Title: CYP-3 – Cysteine proteinase 3, Solanum lycopersicum [Q40143]

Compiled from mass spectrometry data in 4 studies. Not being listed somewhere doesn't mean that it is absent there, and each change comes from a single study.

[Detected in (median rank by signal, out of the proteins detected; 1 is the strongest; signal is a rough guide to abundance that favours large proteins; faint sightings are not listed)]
- xylem sap | rank 28 of 340 (1 study)
- xylem sap (Solanum lycopersicum with Fusarium oxysporum) | rank 33 of 360 (1 study)
- leaf | rank 980 of 2100 (1 study)

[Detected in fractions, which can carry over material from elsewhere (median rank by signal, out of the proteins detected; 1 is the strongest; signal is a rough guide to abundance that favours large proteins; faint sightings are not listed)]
- phloem exudate | rank 160 of 1900 (1 study)
- leaf, apoplast | rank 150 of 520 (1 study)